CYTH4 (Cytohesin-4) in Homo sapiens

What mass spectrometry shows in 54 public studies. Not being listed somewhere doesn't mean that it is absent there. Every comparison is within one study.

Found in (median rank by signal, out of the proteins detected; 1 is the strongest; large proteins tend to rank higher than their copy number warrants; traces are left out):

THP-1 cells (Homo sapiens with Mycobacterium marinum): #1200 of 3100 (1 study)
iPSC-derived microglia: #1900 of 6700 (2 studies, 1600 to 2200)
iPSC-derived macrophages: #1600 of 4500 (4 studies, 1200 to 4300)
THP-1 macrophages (Homo sapiens with Vaccinia virus): #2100 of 7200 (1 study)
THP-1 macrophages: #2000 of 5500 (7 studies, 1600 to 2600)
microglia: #2400 of 7200 (1 study)
intermediate monocytes: #1900 of 4100 (1 study)
blood neutrophils: #1900 of 4000 (6 studies, 1800 to 2300)
vertebra: #2500 of 5700 (1 study)
THP-1 cells: #2700 of 6000 (7 studies, 1100 to 4100)
neutrophils: #2200 of 4100 (2 studies, 2100 to 2300)
monocyte-derived macrophages: #2700 of 5800 (4 studies, 1900 to 4000)
MV4-11 cells: #3300 of 8100 (2 studies, 2900 to 3800)
skull: #2800 of 5100 (1 study)
T cells: #3000 of 5400 (1 study)
MUTZ-3 cells: #2700 of 4200 (1 study)
bronchoalveolar lavage fluid: #2900 of 4600 (1 study)
peripheral blood mononuclear cells: #3400 of 6300 (2 studies, 2700 to 4100)
CD8+ CAR-T cells: #3600 of 6400 (1 study)
naive T cells: #3300 of 5400 (1 study)
pleura: #3400 of 5500 (1 study)
mobilized peripheral blood CD34+ cells: #4600 of 8300 (1 study)
leukemic stem/progenitor cells: #4700 of 7800 (1 study)
lymphoma cell lines: #5000 of 9100 (1 study)
KBM-7 cells: #5200 of 7500 (1 study)
PSN1 cells: #5800 of 8900 (1 study)

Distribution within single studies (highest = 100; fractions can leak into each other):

TALL-104 cells 100, Kasumi-10 cells 59, CCRF-SB cells 55, MHH-CALL-2 cells 51, down to HPB-ALL cells 8

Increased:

purified blood neutrophil granulocytes from humans | leukocyte adhesion deficiency vs healthy | 1.9× (n=3)
CD34-positive hematopoietic stem cells from mobilized peripheral blood of healthy donors, expanded in vitro | 14 days on 3D PDMS scaffolds vs day 0 | 2× (n=4)
monocyte-derived myeloid cells from healthy human blood donors | CAF-induced MDSC vs immature dendritic cells | 1.9× (n=3)
human THP-1 monocytic cells | 40 nM bis-HTE-dd-cGAMP for 18 h vs untreated | 2× (n=4)
PMA-differentiated human THP-1 macrophages vs human THP-1 cells | PMA-differentiated M0 macrophages vs undifferentiated THP-1 monocytes | 2.2× (n=3)

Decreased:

primary B cells isolated from human peripheral blood and cultured | EBV infection (2 days) vs uninfected | 2.4× (n=3)
surgically resected breast tissue from patients with triple-negative breast cancer | triple-negative breast tumor vs matched adjacent non-tumor tissue | 2.2× (n=9)
macrophages differentiated from human induced pluripotent stem cells | IFNγ plus LPS (48 h) vs untreated | quantified only in M0 untreated (n=3)
macrophages differentiated from human induced pluripotent stem cells | IFNγ plus LPS vs IL-4 (48 h) | quantified only in M2 IL-4 (n=3)
PMA-differentiated human THP-1 macrophages | MVA infection with cytosine arabinoside (12 h) vs mock-infected (12 h) | 1.3× (n=2)
human THP-1 macrophages | OPE mixture 1:20,000 vs vehicle | 1.4× (n=3)

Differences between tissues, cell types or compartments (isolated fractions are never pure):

Homo sapiens CD4+ T cells | nucleus vs cytosol, resting cells | 3.2× lower (n=3)
Homo sapiens CD4+ T cells | membrane/organelle fraction vs cytosol, resting cells | 2.4× lower (n=3)
Homo sapiens | skull vs pelvis | 2× higher (n=15)